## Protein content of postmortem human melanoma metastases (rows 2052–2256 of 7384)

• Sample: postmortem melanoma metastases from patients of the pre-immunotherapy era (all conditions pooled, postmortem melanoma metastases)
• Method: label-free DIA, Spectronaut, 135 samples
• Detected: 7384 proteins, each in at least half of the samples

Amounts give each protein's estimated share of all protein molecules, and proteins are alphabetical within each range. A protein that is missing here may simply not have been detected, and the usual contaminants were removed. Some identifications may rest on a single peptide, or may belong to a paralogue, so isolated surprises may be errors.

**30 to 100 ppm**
gene_name	description
AAMDC	Mth938 domain-containing protein
AARS2	Alanine--tRNA ligase, mitochondrial
ABHD11	sn-1-specific diacylglycerol lipase ABHD11
ADD1	Alpha-adducin
ADPRS	ADP-ribosylhydrolase ARH3
AGAP1	Arf-GAP with GTPase, ANK repeat and PH domain-containing protein 1
AGRN	Agrin
ALDH3A2	Aldehyde dehydrogenase family 3 member A2
ALDH5A1	Succinate-semialdehyde dehydrogenase, mitochondrial
ANXA13	Annexin A13
AP1G1	AP-1 complex subunit gamma-1
APOC2	Apolipoprotein C-II
ARHGEF1	Rho guanine nucleotide exchange factor 1
ARL1	ADP-ribosylation factor-like protein 1
ARRB1	Beta-arrestin-1
ASPN	Asporin
ATF7	Cyclic AMP-dependent transcription factor ATF-7
ATP6AP2	Renin receptor
BAG6	Large proline-rich protein BAG6
BID	BH3-interacting domain death agonist
BRME1	Break repair meiotic recombinase recruitment factor 1
CASP3	Caspase-3
CCDC91	Coiled-coil domain-containing protein 91
CDS2	Phosphatidate cytidylyltransferase 2
CEP290	Centrosomal protein of 290 kDa
CEPT1	Choline/ethanolaminephosphotransferase 1
CHD4	Chromodomain-helicase-DNA-binding protein 4
CHD9	Chromodomain-helicase-DNA-binding protein 9
CLCN7	H(+)/Cl(-) exchange transporter 7
CLINT1	Clathrin interactor 1
CMBL	Carboxymethylenebutenolidase homolog
COL2A1	Collagen alpha-1(II) chain
COL5A1	Collagen alpha-1(V) chain
COPS4	COP9 signalosome complex subunit 4
COPS5	COP9 signalosome complex subunit 5
COPS8	COP9 signalosome complex subunit 8
CPQ	Carboxypeptidase Q
CSK	Tyrosine-protein kinase CSK
CTHRC1	Collagen triple helix repeat-containing protein 1
CTNNBL1	Beta-catenin-like protein 1
CYBB	NADPH oxidase 2
CYFIP1	Cytoplasmic FMR1-interacting protein 1
DBT	Lipoamide acyltransferase component of branched-chain alpha-keto acid dehydrogenase complex, mitochondrial
DCPS	m7GpppX diphosphatase
DDX46	Probable ATP-dependent RNA helicase DDX46
DENND4A	C-myc promoter-binding protein
DERA	Deoxyribose-phosphate aldolase
DNM1L	Dynamin-1-like protein
DPAGT1	UDP-N-acetylglucosamine--dolichyl-phosphate N-acetylglucosaminephosphotransferase
DRG1	Developmentally-regulated GTP-binding protein 1
DTD1	D-aminoacyl-tRNA deacylase 1
DYNC1LI2	Cytoplasmic dynein 1 light intermediate chain 2
EHD2	EH domain-containing protein 2
EIF2A	Eukaryotic translation initiation factor 2A
EIF4G2	Eukaryotic translation initiation factor 4 gamma 2
EMG1	Ribosomal RNA small subunit methyltransferase NEP1
EML4	Echinoderm microtubule-associated protein-like 4
ENSA	Alpha-endosulfine
ENTPD1	Ectonucleoside triphosphate diphosphohydrolase 1
ERGIC3	Endoplasmic reticulum-Golgi intermediate compartment protein 3
FAF2	FAS-associated factor 2
FDFT1	Squalene synthase
FDX1	Adrenodoxin, mitochondrial
FN3KRP	Ketosamine-3-kinase
GCA	Grancalcin
GET4	Golgi to ER traffic protein 4 homolog
GHITM	Growth hormone-inducible transmembrane protein
GLRX5	Glutaredoxin-related protein 5, mitochondrial
GRWD1	Glutamate-rich WD repeat-containing protein 1
GSS	Glutathione synthetase
GSTM1	Glutathione S-transferase Mu 1
GTF2I	General transcription factor II-I
GYS1	Glycogen [starch] synthase, muscle
HCFC1	Host cell factor 1
HDGFL3	Hepatoma-derived growth factor-related protein 3
HMGA2	High mobility group protein HMGI-C
HRG	Histidine-rich glycoprotein
HSD17B8	(3R)-3-hydroxyacyl-CoA dehydrogenase
HSPA4L	Heat shock 70 kDa protein 4L
HTATSF1	17S U2 SnRNP complex component HTATSF1
IGF2BP3	Insulin-like growth factor 2 mRNA-binding protein 3
IGHV4-28	Immunoglobulin heavy variable 4-28
IGLV1-51	Immunoglobulin lambda variable 1-51
ILVBL	2-hydroxyacyl-CoA lyase 2
IPO4	Importin-4
ITGA3	Integrin alpha-3
ITIH3	Inter-alpha-trypsin inhibitor heavy chain H3
KGD4	Alpha-ketoglutarate dehydrogenase component 4
KPNA5	Importin subunit alpha-6
KRT7	Keratin, type II cytoskeletal 7
LAMA4	Laminin subunit alpha-4
LARS1	Leucine--tRNA ligase, cytoplasmic
LNPEP	Leucyl-cystinyl aminopeptidase
LPP	Lipoma-preferred partner
LRP1	Prolow-density lipoprotein receptor-related protein 1
MAGED2	Melanoma-associated antigen D2
MAP1B	Microtubule-associated protein 1B
MAP1LC3A	Microtubule-associated protein 1 light chain 3 alpha
MAP1S	Microtubule-associated protein 1S
MAP7D1	MAP7 domain-containing protein 1
MCM3	DNA replication licensing factor MCM3
MOB1B/MOB1A	MOB kinase activator 1B
MPST	3-mercaptopyruvate sulfurtransferase
MRPL49	Large ribosomal subunit protein mL49
MRTO4	mRNA turnover protein 4 homolog
MT-ND4	NADH-ubiquinone oxidoreductase chain 4
MYLK	Myosin light chain kinase, smooth muscle
MYO1F	Unconventional myosin-If
MYO5B	Unconventional myosin-Vb
NAA15	N-alpha-acetyltransferase 15, NatA auxiliary subunit
NCLN	BOS complex subunit NCLN
NDUFA7	NADH dehydrogenase [ubiquinone] 1 alpha subcomplex subunit 7
NDUFB1	NADH dehydrogenase [ubiquinone] 1 beta subcomplex subunit 1
NDUFB7	NADH dehydrogenase [ubiquinone] 1 beta subcomplex subunit 7
NDUFS8	NADH dehydrogenase [ubiquinone] iron-sulfur protein 8, mitochondrial
NEFM	Neurofilament medium polypeptide
NHP2	H/ACA ribonucleoprotein complex subunit 2
NLE1	Notchless protein homolog 1
NOMO1	BOS complex subunit NOMO1
NPTN	Neuroplastin
NT5E	5'-nucleotidase
NUDCD1	NudC domain-containing protein 1
NUDCD2	NudC domain-containing protein 2
NUMB	Protein numb homolog
NUP210	Nuclear pore membrane glycoprotein 210
NUP54	Nucleoporin p54
OFD1	Centriole and centriolar satellite protein OFD1
PAIP1	Polyadenylate-binding protein-interacting protein 1
PAK2	Serine/threonine-protein kinase PAK 2
PALLD	Palladin
PAPSS1	Bifunctional 3'-phosphoadenosine 5'-phosphosulfate synthase 1
PAXX	Protein PAXX
PGM3	Phosphoacetylglucosamine mutase
PIGK	GPI-anchor transamidase
PLP1	Myelin proteolipid protein
PNPLA8	Calcium-independent phospholipase A2-gamma
POLR2D	DNA-directed RNA polymerase II subunit RPB4
POLR2K	DNA-directed RNA polymerases I, II, and III subunit RPABC4
PPCS	Phosphopantothenate--cysteine ligase
PPP2CB	Serine/threonine-protein phosphatase 2A catalytic subunit beta isoform
PRPF6	Pre-mRNA-processing factor 6
PRPS2	Ribose-phosphate pyrophosphokinase 2
PRR14L	Protein PRR14L
PSMD5	26S proteasome non-ATPase regulatory subunit 5
PTGES2	Prostaglandin E synthase 2
PTK2	Focal adhesion kinase 1
PTPN11	Tyrosine-protein phosphatase non-receptor type 11
PTTG1IP	Pituitary tumor-transforming gene 1 protein-interacting protein
RAB5B	Ras-related protein Rab-5B
RAB8B	Ras-related protein Rab-8B
RBBP5	Retinoblastoma-binding protein 5
RBM25	RNA-binding protein 25
RFC1	Replication factor C subunit 1
RMDN1	Regulator of microtubule dynamics protein 1
RNF114	E3 ubiquitin-protein ligase RNF114
RNPS1	RNA-binding protein with serine-rich domain 1
RPRD1B	Regulation of nuclear pre-mRNA domain-containing protein 1B
RRAGD	Ras-related GTP-binding protein D
SAA4	Serum amyloid A-4 protein
SACM1L	Phosphatidylinositol-3-phosphatase SAC1
SCRN1	Secernin-1
SDF2L1	Stromal cell-derived factor 2-like protein 1
SDHC	Succinate dehydrogenase cytochrome b560 subunit, mitochondrial
SEC24D	Protein transport protein Sec24D
SEC62	Translocation protein SEC62
SELENOO	Protein adenylyltransferase SelO, mitochondrial
SERPINF2	Alpha-2-antiplasmin
SF3A2	Splicing factor 3A subunit 2
SGSH	N-sulphoglucosamine sulphohydrolase
SLC30A7	Zinc transporter 7
SLC39A10	Zinc transporter ZIP10
SMARCA5	SWI/SNF-related matrix-associated actin-dependent regulator of chromatin subfamily A member 5
SNRNP40	U5 small nuclear ribonucleoprotein 40 kDa protein
SNX27	Sorting nexin-27
SRP54	Signal recognition particle subunit SRP54
STK10	Serine/threonine-protein kinase 10
SUMO1	Small ubiquitin-related modifier 1
SYNM	Synemin
TAMM41	Phosphatidate cytidylyltransferase, mitochondrial
TBC1D2	TBC1 domain family member 2A
THBS1	Thrombospondin-1
TIAL1	Nucleolysin TIAR
TIMM44	Mitochondrial import inner membrane translocase subunit TIM44
TIMP3	Metalloproteinase inhibitor 3
TINAGL1	Tubulointerstitial nephritis antigen-like
TMEM258	Dolichyl-diphosphooligosaccharide--protein glycosyltransferase subunit TMEM258
TOMM7	Mitochondrial import receptor subunit TOM7 homolog
TPD52	Tumor protein D52
TRAPPC3	Trafficking protein particle complex subunit 3
TRMT112	Multifunctional methyltransferase subunit TRM112-like protein
TUT7	Terminal uridylyltransferase 7
TXN2	Thioredoxin, mitochondrial
UBQLN1	Ubiquilin-1
UCHL1	Ubiquitin carboxyl-terminal hydrolase isozyme L1
UCHL5	Ubiquitin carboxyl-terminal hydrolase isozyme L5
UFD1	Ubiquitin recognition factor in ER-associated degradation protein 1
UGGT2	UDP-glucose:glycoprotein glucosyltransferase 2
UROD	Uroporphyrinogen decarboxylase
USP7	Ubiquitin carboxyl-terminal hydrolase 7
USP9X	Ubiquitin carboxyl-terminal hydrolase 9X
UTP23	rRNA-processing protein UTP23 homolog
VPS25	Vacuolar protein-sorting-associated protein 25
XPO7	Exportin-7
YTHDF2	YTH domain-containing family protein 2
ZRANB2	Zinc finger Ran-binding domain-containing protein 2